Mus musculus Amdhd1 Probable imidazolonepropionase

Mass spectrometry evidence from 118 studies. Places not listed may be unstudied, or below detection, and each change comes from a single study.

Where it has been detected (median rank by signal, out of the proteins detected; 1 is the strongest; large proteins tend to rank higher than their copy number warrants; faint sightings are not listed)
- liver | #430 of 4400 (98 studies, middle half 300 to 560)
- hepatocytes | #650 of 3900 (5 studies, 390 to 1800)
- primary hepatocytes | #1000 of 4900 (2 studies, 470 to 1600)
- hypothalamus | #3600 of 6000 (1 study)
- blood myeloid cells | #3900 of 6000 (1 study)
- subcutaneous adipose tissue | #5000 of 8700 (1 study)
- visceral adipose tissue | #5400 of 8700 (1 study)

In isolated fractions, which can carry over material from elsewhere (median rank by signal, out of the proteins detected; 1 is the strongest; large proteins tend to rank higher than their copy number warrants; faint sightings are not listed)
- liver, extracellular vesicles | #76 of 1400 (1 study)
- liver, nuclear extract | #170 of 6500 (1 study)
- liver, cytoplasm | #280 of 6600 (1 study)
- liver, post-nuclear supernatant | #280 of 3800 (1 study)
- liver, membranes | #340 of 3500 (1 study)
- primary hepatocytes, culture medium | #350 of 2900 (1 study)
- hepatocytes, culture medium | #310 of 1400 (1 study)
- liver, mitochondria | #770 of 2700 (1 study)
- lung, nuclear extract | #1300 of 7400 (1 study)
- kidney, nuclear extract | #2000 of 7200 (1 study)

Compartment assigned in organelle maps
- cytoplasm | liver

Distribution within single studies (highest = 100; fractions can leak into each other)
- liver 100, brain 11, kidney 6
- liver 100, kidney 10, brain 10
- liver 100, subcutaneous white adipose tissue 5

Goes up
- 5 days after Trypanosoma brucei brucei infection vs before infection, in haptoglobin-knockout mice [blood plasma of haptoglobin-knockout mice]: quantified only in Hp-/-, infected (n=4)
- NPLC0393 vs no NPLC0393, both with CCl4 [liver of male C57BL/6 mice]: 1.4x (n=3)
- 4 weeks vs 1 week of age [liver of C57BL/6J mice]: 1.9x (n=10)
- 450 mOsm/l medium vs 350 mOsm/l control, both at 37 °C [quiescent primary lung fibroblasts from mice, grown to confluence in culture]: 1.4x (n=2)
- 32 °C vs 37 °C, both in 350 mOsm/l medium [quiescent primary lung fibroblasts from mice, grown to confluence in culture]: 1.9x (n=2)

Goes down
- ischemia-reperfusion injury vs sham, both on control diet [kidney of male mice]: 1.7x (n=3)
- liver-specific Uox knockout vs control [kidney of mice with hepatocyte-specific Uox deletion and control mice]: 1.6x (n=6)
- DEN-induced tumor vs saline-treated liver [mitochondria isolated from liver of adult C3H/HeJ mice]: 2x (n=8)
- DEN-induced tumor vs nontumor tissue of DEN-treated mice [mitochondria isolated from liver of adult C3H/HeJ mice]: 2x (n=9)
- SEKI melanoma xenograft cachexia vs tumour-free controls, females [liver of BALB/c nude mice]: 1.5x (n=2)
- MYC-driven hepatocellular carcinoma (MYC on) vs normal liver (MYC off) [liver of LAP-tTA/tetO-MYC mice]: 3.1x (n=9)
- HPRT1 DsiRNA lipid nanoparticles vs no lipid nanoparticles, wild type [liver of mice]: 1.5x (n=3)
- high-fat diet vs normal chow diet [liver of adult male C57BL/6J mice]: 1.6x (n=2)
- advanced NASH (fibrotic) vs normal [liver of mice]: 1.7x (n=8)
- polypharmacy vs untreated control [liver of aged male C57BL/6J mice]: 1.6x (n=8)
- hepatocyte-specific Atg7 knockout vs control [cytoplasmic fraction of livers from 3-month-old C57BL/6 mice]: 2x
- hepatocyte Atg7 knockout with p62 S351A vs control [cytoplasmic fraction of livers from 3-month-old C57BL/6 mice]: 1.9x
- Ndufs4 knockout vs non-targeting control [allograft tumors of mouse melanoma cells grown in C57BL/6 mice]: 1.4x (n=4)

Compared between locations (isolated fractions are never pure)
- kidney vs brain [Mus musculus]: 1.7x lower (n=2)
- kidney vs liver, ZT4 [Mus musculus nuclear extract]: 22x lower (n=3)
- kidney vs liver, ZT7 [Mus musculus nuclear extract]: 18x lower (n=3)
- kidney vs liver, ZT10 [Mus musculus nuclear extract]: 48x lower (n=3)
- liver vs brain [Mus musculus]: 9.1x higher (n=2)
- liver vs brain [Mus musculus]: 10x higher (n=2)
- lung vs liver [Mus musculus membranes]: 9.7x lower (n=3)
- lung vs liver, ZT7 [Mus musculus nuclear extract]: 20x lower (n=3)
- lung vs liver, ZT10 [Mus musculus nuclear extract]: 13x lower (n=3)